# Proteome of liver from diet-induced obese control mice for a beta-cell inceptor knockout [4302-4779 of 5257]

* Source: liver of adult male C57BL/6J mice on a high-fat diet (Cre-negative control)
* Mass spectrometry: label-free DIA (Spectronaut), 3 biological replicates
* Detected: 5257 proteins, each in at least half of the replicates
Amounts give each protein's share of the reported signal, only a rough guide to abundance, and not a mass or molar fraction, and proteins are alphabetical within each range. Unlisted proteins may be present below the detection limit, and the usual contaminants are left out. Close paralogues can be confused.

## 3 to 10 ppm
Gene name	Accession	Protein name
2310061I04Rik	B8JJ66	Isoform of B8JJ69, RIKEN cDNA 2310061I04 gene
Aars2	Q14CH7	Alanine--tRNA ligase, mitochondrial
Ablim1	E9Q9C1	Isoform of Q8K4G5, Actin-binding LIM protein 1
Abtb2	Q7TQI7	Ankyrin repeat and BTB/POZ domain-containing protein 2
Acbd6	Q9D061	Acyl-CoA-binding domain-containing protein 6
Acot3	Q9QYR7	Acyl-coenzyme A thioesterase 3
Acsl6	Q5ICG5	Isoform of Q91WC3, Long chain acyl-CoA synthetase 6 isoform 3
Adam22	Q9R1V6	Disintegrin and metalloproteinase domain-containing protein 22
Adap2	Q8R2V5	Arf-GAP with dual PH domain-containing protein 2
Adcy9	P51830	Adenylate cyclase type 9
Adgrl2	Q8JZZ7	Adhesion G protein-coupled receptor L2
Adipoq	Q60994	Adiponectin
Adissp	Q9D1K7	Adipose-secreted signaling protein
Agpat5	Q9D1E8	1-acyl-sn-glycerol-3-phosphate acyltransferase epsilon
Ahnak	E9Q616	PDZ domain-containing protein
Akap10	O88845	A-kinase anchor protein 10, mitochondrial
Akr1b8	P45377	Aldose reductase-related protein 2
Alkbh8	Q80Y20	tRNA (carboxymethyluridine(34)-5-O)-methyltransferase ALKBH8
Als2	Q920R0	Alsin
Ankh	Q9JHZ2	Mineralization regulator ANKH
Ankrd27	Q3UMR0	Ankyrin repeat domain-containing protein 27
Anks1a	P59672	Ankyrin repeat and SAM domain-containing protein 1A
Anp32e	P97822	Acidic leucine-rich nuclear phosphoprotein 32 family member E
Anxa1	P10107	Annexin A1
Ap3b2	Q9JME5	AP-3 complex subunit beta-2
Ap4b1	Q9WV76	AP-4 complex subunit beta-1
Aqp4	P55088	Aquaporin-4
Arfgef2	A2A5R2	Brefeldin A-inhibited guanine nucleotide-exchange protein 2
Arglu1	Q3UL36	Arginine and glutamate-rich protein 1
Arhgap26	Q6ZQ82	Rho GTPase-activating protein 26
Arhgap29	Q8CGF1	Rho GTPase-activating protein 29
Arid1a	A2BH40	AT-rich interactive domain-containing protein 1A
Arid5b	Q8BM75	AT-rich interactive domain-containing protein 5B
Armc10	Q9D0L7	Armadillo repeat-containing protein 10
Arpin	Q9D0A3	Arpin
Atg10	Q8R1P4	Ubiquitin-like-conjugating enzyme ATG10
Atg5	Q99J83	Autophagy protein 5
Atl1	Q8BH66	Atlastin-1
Atp11b	A0A0G2JE89	Isoform of Q6DFW5, Phospholipid-transporting ATPase
Atp7b	Q64446	Copper-transporting ATPase 2
Atp9a	O70228	Probable phospholipid-transporting ATPase IIA
Atpaf1	Q811I0	ATP synthase mitochondrial F1 complex assembly factor 1
Atrx	Q61687	Transcriptional regulator ATRX
Avl9	Q80U56	Late secretory pathway protein AVL9 homolog
Bcam	Q9R069	Basal cell adhesion molecule
Bco1	Q9JJS6	Beta,beta-carotene 15,15'-dioxygenase
Bcr	Q6PAJ1	Breakpoint cluster region protein
Bloc1s1	O55102	Biogenesis of lysosome-related organelles complex 1 subunit 1
Bloc1s5	Q8R015	Biogenesis of lysosome-related organelles complex 1 subunit 5
Bltp3b	A2RSJ4	Bridge-like lipid transfer protein family member 3B
Braf	P28028	Serine/threonine-protein kinase B-raf
Bri3bp	Q8BXV2	BRI3-binding protein
Bst2	Q8R2Q8	Bone marrow stromal antigen 2
Btbd9	Q8C726	BTB/POZ domain-containing protein 9
C1ra	Q8CG16	Complement C1r-A subcomponent
C1rl	Q3UZ09	Complement C1r subcomponent-like protein
C9orf72	Q6DFW0	Guanine nucleotide exchange factor C9orf72 homolog
Cadm3	Q99N28	Cell adhesion molecule 3
Cadps2	Q8BYR5	Calcium-dependent secretion activator 2
Card19	Q9D1I2	Caspase recruitment domain-containing protein 19
Carm1	Q9WVG6	Histone-arginine methyltransferase CARM1
Carmil1	Q6EDY6	F-actin-uncapping protein LRRC16A
Cbll1	Q9JIY2	E3 ubiquitin-protein ligase Hakai
Ccdc141	E9Q8Q6	Coiled-coil domain-containing protein 141
Ccdc9	Q8VC31	Coiled-coil domain-containing protein 9
Ccdc97	Q9DBT3	Coiled-coil domain-containing protein 97
Ccser2	Q3UHI0	Serine-rich coiled-coil domain-containing protein 2
Cd300lg	Q1ERP8	CMRF35-like molecule 9
Cdc26	Q99JP4	Anaphase-promoting complex subunit CDC26
Cdk18	Q04899	Cyclin-dependent kinase 18
Cdk8	Q8R3L8	Cyclin-dependent kinase 8
Cep131	Q62036	Centrosomal protein of 131 kDa
Ces2b	Q6PDB7	Carboxylic ester hydrolase
Cfp	P11680	Properdin
Cgnl1	Q6AW69	Cingulin-like protein 1
Champ1	Q8K327	Chromosome alignment-maintaining phosphoprotein 1
Chchd6	E9Q4M4	Isoform of Q91VN4, MICOS complex subunit Mic25
Chd2	E9PZM4	Chromodomain-helicase-DNA-binding protein 2
Cit	P49025	Citron Rho-interacting kinase
Clip2	Q9Z0H8	CAP-Gly domain-containing linker protein 2
Cnnm3	Q32NY4	Metal transporter CNNM3
Cnpy4	Q8BQ47	Protein canopy homolog 4
Col6a6	Q8C6K9	Collagen alpha-6(VI) chain
Cops6	D3Z0F5	Isoform of O88545, COP9 signalosome complex subunit 6
Cops7a	Q9CZ04	COP9 signalosome complex subunit 7a
Copz2	Q9JHH9	Coatomer subunit zeta-2
Coro1c	Q9WUM4	Coronin-1C
Cpeb3	Q7TN99	Cytoplasmic polyadenylation element-binding protein 3
Cpeb4	Q7TN98	Cytoplasmic polyadenylation element-binding protein 4
Cr1l	Q64735	Complement component receptor 1-like protein
Crocc	Q8CJ40	Rootletin
Csk	P41241	Tyrosine-protein kinase CSK
Csnk1g3	A0A494BAP2	Isoform of Q8C4X2, Non-specific serine/threonine protein kinase
Csrp3	P50462	Cysteine and glycine-rich protein 3
Ctbs	Q8R242	Di-N-acetylchitobiase
Ctdp1	Q7TSG2	RNA polymerase II subunit A C-terminal domain phosphatase
Cux1	P70403	Protein CASP
Cwc22	Q8C5N3	Pre-mRNA-splicing factor CWC22 homolog
Cyfip2	Q5SQX6	Cytoplasmic FMR1-interacting protein 2
Cyld	Q80TQ2	Ubiquitin carboxyl-terminal hydrolase CYLD
Daglb	Q91WC9	Diacylglycerol lipase-beta
Dcaf13	Q6PAC3	DDB1- and CUL4-associated factor 13
Dennd5a	Q6PAL8	DENN domain-containing protein 5A
Dgcr2	P98154	Integral membrane protein DGCR2/IDD
Diaph2	O70566	Protein diaphanous homolog 2
Dip2c	B7ZMZ7	Isoform of E9PWR4, DMAP_binding domain-containing protein
Dmac2	Q9D7K5	Distal membrane-arm assembly complex protein 2
Dnaaf9	Q7TT23	Dynein axonemal assembly factor 9
Dnajb6	O54946	DnaJ homolog subfamily B member 6
Dnajc1	Q61712	DnaJ homolog subfamily C member 1
Dnajc10	Q9DC23	DnaJ homolog subfamily C member 10
Dnase2b	Q9QY48	Deoxyribonuclease-2-beta
Dnm2	P39054	Dynamin-2
Dock1	Q8BUR4	Dedicator of cytokinesis protein 1
Dock9	Q8BIK4	Dedicator of cytokinesis protein 9
Dolpp1	Q9JMF7	Dolichyldiphosphatase 1
Dpp8	Q80YA7	Dipeptidyl peptidase 8
Dpt	Q9QZZ6	Dermatopontin
Dpy19l3	Q71B07	Protein C-mannosyl-transferase DPY19L3
Dst	S4R1P5	Isoform of Q91ZU6, Dystonin
Dusp19	Q8K4T5	Dual specificity protein phosphatase 19
Dyrk1a	Q61214	Dual specificity tyrosine-phosphorylation-regulated kinase 1A
Ecd	Q9CS74	Protein ecdysoneless homolog
Eif1ax	Q8BMJ3	Eukaryotic translation initiation factor 1A, X-chromosomal
Eif2ak2	Q03963	Interferon-induced, double-stranded RNA-activated protein kinase
Eif4g3	Q80XI3	Eukaryotic translation initiation factor 4 gamma 3
Elmo2	Q8BHL5	Engulfment and cell motility protein 2
Elp4	Q9ER73	Elongator complex protein 4
Eng	Q63961	Endoglin
Enpp3	Q6DYE8	Ectonucleotide pyrophosphatase/phosphodiesterase family member 3
Enpp5	Q9EQG7	Ectonucleotide pyrophosphatase/phosphodiesterase family member 5
Entpd2	O55026	Ectonucleoside triphosphate diphosphohydrolase 2
Epb41l1	A2AUK5	Isoform of Q9Z2H5, FERM domain-containing protein
Erbb3	Q61526	Receptor tyrosine-protein kinase erbB-3
Esam	Q925F2	Endothelial cell-selective adhesion molecule
Esrp2	Q8K0G8	Epithelial splicing regulatory protein 2
Etv6	P97360	Transcription factor ETV6
Ewsr1	Q61545	RNA-binding protein EWS
Exd2	Q8VEG4	Exonuclease 3'-5' domain-containing protein 2
Exoc8	Q6PGF7	Exocyst complex component 8
Exog	Q8C163	Nuclease EXOG, mitochondrial
Exosc5	Q9CRA8	Exosome complex component RRP46
Fam136a	Q9CR98	Protein FAM136A
Fam171a2	A2A699	Protein FAM171A2
Fbxo31	Q3TQF0	F-box only protein 31
Fermt3	Q8K1B8	Fermitin family homolog 3
Fhip1b	Q3U2I3	FHF complex subunit HOOK-interacting protein 1B
Fnbp1	Q80TY0	Formin-binding protein 1
Fndc3b	Q6NWW9	Fibronectin type III domain-containing protein 3B
Fpgt	G5E8F4	Fucose-1-phosphate guanylyltransferase
Fuca1	Q99LJ1	Tissue alpha-L-fucosidase
Fut8	Q9WTS2	Alpha-(1,6)-fucosyltransferase
Fv1	P70213	Friend virus susceptibility protein 1
Fyb1	O35601	FYN-binding protein 1
Fyn	P39688	Tyrosine-protein kinase Fyn
Gatad2b	Q8VHR5	Transcriptional repressor p66-beta
Gatb	Q99JT1	Glutamyl-tRNA(Gln) amidotransferase subunit B, mitochondrial
Gbp9	Q8BTS3	GB1/RHD3-type G domain-containing protein
Gcc2	Q8CHG3	GRIP and coiled-coil domain-containing protein 2
Gga2	Q6P5E6	ADP-ribosylation factor-binding protein GGA2
Ggh	Q9Z0L8	Gamma-glutamyl hydrolase
Ghr	P16882	Growth hormone receptor
Glmn	Q8BZM1	Glomulin
Glrx	Q9QUH0	Glutaredoxin-1
Gls	D3Z7P3	Glutaminase kidney isoform, mitochondrial
Gltp	Q9JL62	Glycolipid transfer protein
Gm10639	E9Q6L7	Glutathione transferase
Gna12	P27600	Guanine nucleotide-binding protein subunit alpha-12
Gnb4	P29387	Guanine nucleotide-binding protein subunit beta-4
Gng12	Q9DAS9	Guanine nucleotide-binding protein G(I)/G(S)/G(O) subunit gamma-12
Golt1b	Q9CR60	Vesicle transport protein GOT1B
Gpat4	Q8K2C8	Glycerol-3-phosphate acyltransferase 4
Gpc4	P51655	Glypican-4
Gpr155	A2AWR3	Lysosomal cholesterol signaling protein
Gprin3	Q8BWS5	G protein-regulated inducer of neurite outgrowth 3
Grcc10	O35127	Protein C10
Gtdc1	Q8BW56	tRNA-queuosine alpha-mannosyltransferase
Gtf2f2	Q8R0A0	General transcription factor IIF subunit 2
Gtpbp4	Q99ME9	GTP-binding protein 4
Gxylt1	Q3UHH8	Glucoside xylosyltransferase 1
Hbb-b2	P02089	Hemoglobin subunit beta-2
Hbb-y	Q9CR49	Isoform of P02104, GLOBIN domain-containing protein
Hdac11	Q91WA3	Histone deacetylase 11
Hdac6	Q9Z2V5	Protein deacetylase HDAC6
Hebp1	Q9R257	Heme-binding protein 1
Herc1	E9PZP8	HECT and RLD domain-containing E3 ubiquitin protein ligase family member 1
Hexim1	Q8R409	Protein HEXIM1
Hid1	Q8R1F6	Protein HID1
Hip1	Q8VD75	Huntingtin-interacting protein 1
Hnrnpa0	Q9CX86	Heterogeneous nuclear ribonucleoprotein A0
Hook3	Q8BUK6	Protein Hook homolog 3
Hs1bp3	Q3TC93	HCLS1-binding protein 3
Hsdl1	Q8BTX9	Inactive hydroxysteroid dehydrogenase-like protein 1
Hspa12a	Q8K0U4	Heat shock 70 kDa protein 12A
Hycc2	Q8C729	Hyccin 2
Icam1	P13597	Intercellular adhesion molecule 1
Ifih1	Q8R5F7	Interferon-induced helicase C domain-containing protein 1
Ighv1-31	A0A075B5V1	Ig-like domain-containing protein
Igkv12-44	A0A140T8M2	Ig-like domain-containing protein
Igkv2-137	P01630	Ig kappa chain V-II region 7S34.1
Igkv6-15	A0A140T8M5	Ig-like domain-containing protein
Il6st	Q00560	Interleukin-6 receptor subunit beta
Inpp5a	Q7TNC9	Inositol polyphosphate-5-phosphatase A
Inpp5d	Q9ES52	Phosphatidylinositol 3,4,5-trisphosphate 5-phosphatase 1
Inppl1	Q6P549	Phosphatidylinositol 3,4,5-trisphosphate 5-phosphatase 2
Ipo11	Q8K2V6	Importin-11
Ipo8	Q7TMY7	Importin-8
Ipo9	Q91YE6	Importin-9
Iqsec2	Q5DU25	IQ motif and SEC7 domain-containing protein 2
Irs2	P81122	Insulin receptor substrate 2
Isca2	Q9DCB8	Iron-sulfur cluster assembly 2 homolog, mitochondrial
Isoc2b	Q9DCC7	Isochorismatase domain-containing protein 2B
Itga2b	Q9QUM0	Integrin alpha-IIb
Itga7	Q3TZS3	Isoform of Q61738, Integrin_alpha2 domain-containing protein
Itgb2	P11835	Integrin beta-2
Jmjd6	Q9ERI5	Bifunctional arginine demethylase and lysyl-hydroxylase JMJD6
Kank1	E9Q238	KN motif and ankyrin repeat domains 1
Kank2	Q8BX02	KN motif and ankyrin repeat domain-containing protein 2
Kcnb1	Q03717	Potassium voltage-gated channel subfamily B member 1
Kcnn3	P58391	Small conductance calcium-activated potassium channel protein 3
Kctd12	Q6WVG3	BTB/POZ domain-containing protein KCTD12
Kdm2a	P59997	Lysine-specific demethylase 2A
Khdrbs3	Q9R226	KH domain-containing, RNA-binding, signal transduction-associated protein 3
Kif3b	Q61771	Kinesin-like protein KIF3B
Lad1	P57016	Ladinin-1
Lama2	Q60675	Laminin subunit alpha-2
Lcat	P16301	Phosphatidylcholine-sterol acyltransferase
Lemd3	Q9WU40	Inner nuclear membrane protein Man1
Lias	Q99M04	Lipoyl synthase, mitochondrial
Lig3	P97386	DNA ligase 3
Lipe	P54310	Hormone-sensitive lipase
Lmnb1	P14733	Lamin-B1
Lmtk2	Q3TYD6	Serine/threonine-protein kinase LMTK2
Lpxn	Q99N69	Leupaxin
Lrrc20	Q8CI70	Leucine-rich repeat-containing protein 20
Lrsam1	Q80ZI6	E3 ubiquitin-protein ligase LRSAM1
Lsp1	P19973	Lymphocyte-specific protein 1
Ltf	P08071	Lactotransferrin
Luzp1	Q8R4U7	Leucine zipper protein 1
Madd	A2AGR0	Isoform of Q80U28, MAP kinase-activating death domain protein
Maea	Q4VC33	E3 ubiquitin-protein transferase MAEA
Magi3	Q9EQJ9	Membrane-associated guanylate kinase, WW and PDZ domain-containing protein 3
Manea	Q6NXH2	Glycoprotein endo-alpha-1,2-mannosidase
Map4k3	Q99JP0	Mitogen-activated protein kinase kinase kinase kinase 3
Map4k4	A0A0A6YWM8	Isoform of P97820, Mitogen-activated protein kinase kinase kinase kinase 4
Map7d1	A2AJI0	MAP7 domain-containing protein 1
Mapk14	P47811	Mitogen-activated protein kinase 14
Mapk3	Q63844	Mitogen-activated protein kinase 3
Mapkapk3	Q3UMW7	MAP kinase-activated protein kinase 3
Mapre1	Q61166	Microtubule-associated protein RP/EB family member 1
Mast3	Q3U214	Microtubule-associated serine/threonine-protein kinase 3
Mast4	Q811L6	Microtubule-associated serine/threonine-protein kinase 4
Mau2	Q9D2X5	MAU2 chromatid cohesion factor homolog
Max	P28574	Protein max
Mdp1	Q9D967	Magnesium-dependent phosphatase 1
Med12	A2AGH6	Mediator of RNA polymerase II transcription subunit 12
Mertk	Q60805	Tyrosine-protein kinase Mer
Mettl27	Q8BGM4	Isoform of Q8BGM4, Methyltransf_25 domain-containing protein
Mfap4	Q9D1H9	Microfibril-associated glycoprotein 4
Mfsd10	Q9D2V8	Major facilitator superfamily domain-containing protein 10
MGI:1915614	Q149G0	UPF0561 protein C2orf68 homolog
Mical3	Q8CJ19	[F-actin]-monooxygenase MICAL3
Micu1	Q8VCX5	Calcium uptake protein 1, mitochondrial
Mroh1	E0CZ22	Maestro heat-like repeat-containing protein family member 1
Mrpl55	Q9CZ83	Large ribosomal subunit protein mL55
Mrps18b	Q99N84	Small ribosomal subunit protein mS40
Mrrf	Q9D6S7	Ribosome-recycling factor, mitochondrial
Msto1	Q2YDW2	Protein misato homolog 1
Mtfr1	Q99MB2	Mitochondrial fission regulator 1
Mtmr6	Q8VE11	Phosphatidylinositol-3,5-bisphosphate 3-phosphatase MTMR6
Mtrex	Q9CZU3	Exosome RNA helicase MTR4
Mtus1	Q5HZI1	Microtubule-associated tumor suppressor 1 homolog
Mtx3	D3YTP3	Metaxin
Myh11	A0A2R8VHF9	Isoform of O08638, Myosin-11
Myof	Q69ZN7	Myoferlin
Naa50	Q6PGB6	N-alpha-acetyltransferase 50
Nap1l1	Q8BSH9	Isoform of P28656, Nucleosome assembly protein 1-like 1
Nbn	Q9R207	Nibrin
Nck2	O55033	Cytoplasmic protein NCK2
Nckap1l	Q8K1X4	Nck-associated protein 1-like
Ndel1	Q9ERR1	Nuclear distribution protein nudE-like 1
Ndufaf2	Q59J78	NADH dehydrogenase [ubiquinone] 1 alpha subcomplex assembly factor 2
Ndufb10	Q9DCS9	NADH dehydrogenase [ubiquinone] 1 beta subcomplex subunit 10
Nefl	P08551	Neurofilament light polypeptide
Nek4	Q9Z1J2	Serine/threonine-protein kinase Nek4
Nek6	Q9ES70	Serine/threonine-protein kinase Nek6
Nfkb1	P25799	Nuclear factor NF-kappa-B p105 subunit
Nfx1	B1AY10	Transcriptional repressor NF-X1
Ngly1	Q9JI78	Peptide-N(4)-(N-acetyl-beta-glucosaminyl)asparagine amidase
Nid2	O88322	Nidogen-2
Nipbl	Q6KCD5	Nipped-B-like protein
Nmral1	Q8K2T1	NmrA-like family domain-containing protein 1
Nolc1	E9Q5C9	Nucleolar and coiled-body phosphoprotein 1
Nrbp2	Q91V36	Nuclear receptor-binding protein 2
Nt5c3b	Q3UFY7	7-methylguanosine phosphate-specific 5'-nucleotidase
Nt5dc1	Q8C5P5	5'-nucleotidase domain-containing protein 1
Nudcd3	Q8R1N4	NudC domain-containing protein 3
Nufip2	Q5F2E7	FMR1-interacting protein NUFIP2
Nup107	Q8BH74	Nuclear pore complex protein Nup107
Nup93	Q8BJ71	Nuclear pore complex protein Nup93
Nvl	Q9DBY8	Nuclear valosin-containing protein-like
Osgep	Q8BWU5	tRNA N6-adenosine threonylcarbamoyltransferase
Otud7b	B2RUR8	OTU domain-containing protein 7B
P2rx7	Q9Z1M0	P2X purinoceptor 7
Pakap	F7AA26	Isoform of O54931, AKAP2_C domain-containing protein
Pals1	Q9JLB2	Protein PALS1
Papln	Q9EPX2	Papilin
Pard3	Q99NH2	Partitioning defective 3 homolog
Pcm1	Q9R0L6	Pericentriolar material 1 protein
Pcnt	P48725	Pericentrin
Pdlim4	P70271	PDZ and LIM domain protein 4
Pdp1	Q3UV70	[Pyruvate dehydrogenase [acetyl-transferring]]-phosphatase 1, mitochondrial
Pdss2	Q33DR3	All trans-polyprenyl-diphosphate synthase PDSS2
Pik3r2	O08908	Phosphatidylinositol 3-kinase regulatory subunit beta
Pip4k2a	O70172	Phosphatidylinositol 5-phosphate 4-kinase type-2 alpha
Pip4p1	Q3TWL2	Type 1 phosphatidylinositol 4,5-bisphosphate 4-phosphatase
Pip5k1a	P70182	Phosphatidylinositol 4-phosphate 5-kinase type-1 alpha
Pkn1	P70268	Serine/threonine-protein kinase N1
Pla2r1	Q62028	Secretory phospholipase A2 receptor
Plcb3	P51432	1-phosphatidylinositol 4,5-bisphosphate phosphodiesterase beta-3
Plcg1	Q62077	1-phosphatidylinositol 4,5-bisphosphate phosphodiesterase gamma-1
Plekha6	E9PX43	Isoform of Q7TQG1, PH domain-containing protein
Plxdc2	Q9DC11	Plexin domain-containing protein 2
Pnpla6	Q3TRM4	Patatin-like phospholipase domain-containing protein 6
Polr2i	P60898	DNA-directed RNA polymerase II subunit RPB9
Polr2m	Q6P6I6	DNA-directed RNA polymerase II subunit GRINL1A
Polrmt	Q8BKF1	DNA-directed RNA polymerase, mitochondrial
Ppcdc	Q8BZB2	Phosphopantothenoylcysteine decarboxylase
Ppfibp2	O35711	Liprin-beta-2
Ppil3	Q9D6L8	Peptidyl-prolyl cis-trans isomerase-like 3
Ppm1g	Q61074	Protein phosphatase 1G
Ppp1r12c	Q3UMT1	Protein phosphatase 1 regulatory subunit 12C
Ppp1r37	Q8BKR5	Protein phosphatase 1 regulatory subunit 37
Ppp2r2d	Q925E7	Serine/threonine-protein phosphatase 2A 55 kDa regulatory subunit B delta isoform
Prkca	Q4VA93	Isoform of P20444, Protein kinase C
Prkcg	P63318	Protein kinase C gamma type
Psd3	Q2PFD7	PH and SEC7 domain-containing protein 3
Ptgfrn	Q9WV91	Prostaglandin F2 receptor negative regulator
Ptgis	O35074	Prostacyclin synthase
Ptma	P26350	Prothymosin alpha
Ptp4a2	O70274	Protein tyrosine phosphatase type IVA 2
Ptpn1	P35821	Tyrosine-protein phosphatase non-receptor type 1
Ptpn3	A2ALK8	Tyrosine-protein phosphatase non-receptor type 3
Ptprf	F6S1X8	Isoform of A2A8L5, Protein-tyrosine-phosphatase
Qtrt2	B8ZXI1	Queuine tRNA-ribosyltransferase accessory subunit 2
Rab12	P35283	Ras-related protein Rab-12
Rab5a	Q9CQD1	Ras-related protein Rab-5A
Rabggtb	P53612	Geranylgeranyl transferase type-2 subunit beta
Rad50	P70388	DNA repair protein RAD50
Raf1	Q99N57	RAF proto-oncogene serine/threonine-protein kinase
Ralgapb	Q8BQZ4	Ral GTPase-activating protein subunit beta
Ranbp6	Q8BIV3	Ran-binding protein 6
Rap1gds1	E9Q912	Rap1 GTPase-GDP dissociation stimulator 1
Rbm17	Q8JZX4	Splicing factor 45
Rbm26	Q6NZN0	RNA-binding protein 26
Rbm6	S4R1W5	RNA-binding motif protein 6
Rbms1	Q91W59	RNA-binding motif, single-stranded-interacting protein 1
Rbpms	Q9WVB0	RNA-binding protein with multiple splicing
Rbsn	Q80Y56	Rabenosyn-5
Rcn1	Q05186	Reticulocalbin-1
Rftn1	Q6A0D4	Raftlin
Ric1	Q69ZJ7	Guanine nucleotide exchange factor subunit RIC1
Rictor	Q6QI06	Rapamycin-insensitive companion of mTOR
Riok3	Q9DBU3	Serine/threonine-protein kinase RIO3
Rmc1	Q8VC42	Regulator of MON1-CCZ1 complex
Rnf11	Q9QYK7	RING finger protein 11
Rnpc3	Q3UZ01	RNA-binding region-containing protein 3
Rpf2	Q9JJ80	Ribosome production factor 2 homolog
Rpgr	Q9R0X5	X-linked retinitis pigmentosa GTPase regulator
Rpia	P47968	Ribose-5-phosphate isomerase
Rpp30	O88796	Ribonuclease P protein subunit p30
Rps6kc1	Q8BLK9	Ribosomal protein S6 kinase delta-1
Rpusd4	Q9CWX4	Pseudouridylate synthase RPUSD4, mitochondrial
Rrm1	P07742	Ribonucleoside-diphosphate reductase large subunit
Rtl1	Q7M732	Retrotransposon-like protein 1
Rufy3	Q9D394	Protein RUFY3
Samd9l	Q69Z37	Sterile alpha motif domain-containing protein 9-like
Sars2	Q9JJL8	Serine--tRNA ligase, mitochondrial
Sco2	Q8VCL2	Protein SCO2 homolog, mitochondrial
Septin6	Q9R1T4	Septin-6
Serhl	Q9EPB5	Serine hydrolase-like protein
Sf3b4	Q8QZY9	Splicing factor 3B subunit 4
Sf3b6	P59708	Splicing factor 3B subunit 6
Sgsh	Q9EQ08	Heparan N-sulfatase
Shank3	Q4ACU6	SH3 and multiple ankyrin repeat domains protein 3
Sik2	Q8CFH6	Serine/threonine-protein kinase SIK2
Slc12a2	P55012	Solute carrier family 12 member 2
Slc12a9	Q99MR3	Solute carrier family 12 member 9
Slc25a35	Q5SWT3	Solute carrier family 25 member 35
Slc27a1	Q60714	Long-chain fatty acid transport protein 1
Slc43a2	Q8CGA3	Large neutral amino acids transporter small subunit 4
Slc44a1	Q6X893	Choline transporter-like protein 1
Slc4a1ap	E9Q585	Isoform of E9PX68, FHA domain-containing protein
Slc4a7	A0A286YCS4	Isoform of Q8BTY2, Anion exchange protein
Slc66a2	Q80XM9	Solute carrier family 66 member 2
Slc6a7	Q6PGE7	Sodium-dependent proline transporter
Slfn5	Q8CBA2	Schlafen family member 5
Slk	O54988	STE20-like serine/threonine-protein kinase
Smap1	D3YVX4	Isoform of Q91VZ6, Stromal membrane-associated protein 1
Smarcal1	Q8BJL0	SWI/SNF-related matrix-associated actin-dependent regulator of chromatin subfamily A-like protein 1
Smarcc2	Q6PDG5	SWI/SNF complex subunit SMARCC2
Smcr8	Q3UMB5	Guanine nucleotide exchange protein SMCR8
Snrpc	Q62241	U1 small nuclear ribonucleoprotein C
Snx24	Q9CRB0	Sorting nexin-24
Snx8	Q8CFD4	Sorting nexin-8
Sos1	Q62245	Son of sevenless homolog 1
Sowahc	Q8C0J6	Ankyrin repeat domain-containing protein SOWAHC
Specc1l	Q2KN98	Cytospin-A
Sppl2a	Q9JJF9	Signal peptide peptidase-like 2A
Srp19	G5E8T3	Isoform of Q9D7A6, Signal recognition particle 19 kDa protein
Srsf4	Q8VE97	Serine/arginine-rich splicing factor 4
Srsf9	Q9D0B0	Serine/arginine-rich splicing factor 9
Srxn1	Q9D975	Sulfiredoxin-1
Ssu72	Q9CY97	RNA polymerase II subunit A C-terminal domain phosphatase SSU72
St7	Q99M96	Suppressor of tumorigenicity 7 protein
Stk11	Q9WTK7	Serine/threonine-protein kinase STK11
Stk3	Q9JI10	Serine/threonine-protein kinase 3
Strip1	Q8C079	Striatin-interacting protein 1
Supt6h	Q62383	Transcription elongation factor SPT6
Syne1	Q6ZWR6	Nesprin-1
Syne2	Q6ZWQ0	Nesprin-2
Synj1	E9Q7S0	Isoform of Q8CHC4, Phosphoinositide 5-phosphatase
Sypl1	O09117	Synaptophysin-like protein 1
Tamm41	Q3TUH1	Phosphatidate cytidylyltransferase, mitochondrial
Taok1	Q5F2E8	Serine/threonine-protein kinase TAO1
Tatdn1	Q6P8M1	Deoxyribonuclease TATDN1
Tbc1d5	Q80XQ2	TBC1 domain family member 5
Tbca	P48428	Tubulin-specific chaperone A
Tcea1	P10711	Transcription elongation factor A protein 1
Tcp11l1	Q8BTG3	T-complex protein 11-like protein 1
Tec	P24604	Tyrosine-protein kinase Tec
Tecpr1	Q80VP0	Tectonin beta-propeller repeat-containing protein 1
Thada	A8C756	tRNA (32-2'-O)-methyltransferase regulator THADA
Thoc6	Q5U4D9	THO complex subunit 6 homolog
Timp3	P39876	Metalloproteinase inhibitor 3
Tle3	Q08122	Transducin-like enhancer protein 3
Tle4	Q62441	Transducin-like enhancer protein 4
Tm9sf1	Q9DBU0	Transmembrane 9 superfamily member 1
Tmem102	Q3UPR7	Transmembrane protein 102
Tmem259	Q8CIV2	Membralin
Tmem63b	Q3TWI9	Mechanosensitive cation channel TMEM63B
Tmem68	Q9D850	DGAT1/2-independent enzyme synthesizing storage lipids
Tmem87a	Q8BXN9	Transmembrane protein 87A
Tmx1	Q8VBT0	Thioredoxin-related transmembrane protein 1
Tnc	Q80YX1	Tenascin
Tomm40l	Q9CZR3	Mitochondrial import receptor subunit TOM40B
Tppp	Q7TQD2	Tubulin polymerization-promoting protein
Tprg1l	Q9DBS2	Tumor protein p63-regulated gene 1-like protein
Trim3	Q9R1R2	Tripartite motif-containing protein 3
Trip10	Q8CJ53	Cdc42-interacting protein 4
Trmt11	Q9CWH5	tRNA (guanine(10)-N(2))-methyltransferase TRMT11
Trmt5	Q9D0C4	tRNA (guanine(37)-N(1))-methyltransferase
Tsc2	Q61037	Tuberin
Ttc4	Q8R3H9	Tetratricopeptide repeat protein 4
Ttc7a	Q8BGB2	Tetratricopeptide repeat protein 7A
Ttl	P38585	Tubulin--tyrosine ligase
Tubgcp3	P58854	Gamma-tubulin complex component 3
Txlna	Q6PAM1	Alpha-taxilin
Ubap2	Q91VX2	Ubiquitin-associated protein 2
Uchl1	Q9R0P9	Ubiquitin carboxyl-terminal hydrolase isozyme L1
Uprt	B1AVZ0	Uracil phosphoribosyltransferase homolog
Use1	Q9CQ56	Vesicle transport protein USE1
Vcam1	P29533	Vascular cell adhesion protein 1
Vezt	Q3ZK22	Vezatin
Virma	A2AIV2	Protein virilizer homolog
Vps13b	Q80TY5	Intermembrane lipid transfer protein VPS13B
Vps37a	Q8CHS8	Vacuolar protein sorting-associated protein 37A
Vps52	Q8C754	Vacuolar protein sorting-associated protein 52 homolog
Vwf	Q8CIZ8	von Willebrand factor
Wac	Q924H7	WW domain-containing adapter protein with coiled-coil
Wdr20	Q3UWE6	WD_REPEATS_REGION domain-containing protein
Ythdf3	Q8BYK6	YTH domain-containing family protein 3
Zc3h7a	E9PWW6	Zinc finger CCCH type-containing 7 A
Zc3h7b	F8VPP8	Zinc finger CCCH type-containing 7B
Zdhhc17	Q80TN5	Palmitoyltransferase ZDHHC17
Zfand2b	Q91X58	AN1-type zinc finger protein 2B
Zhx1	P70121	Zinc fingers and homeoboxes protein 1
Zyx	Q62523	Zyxin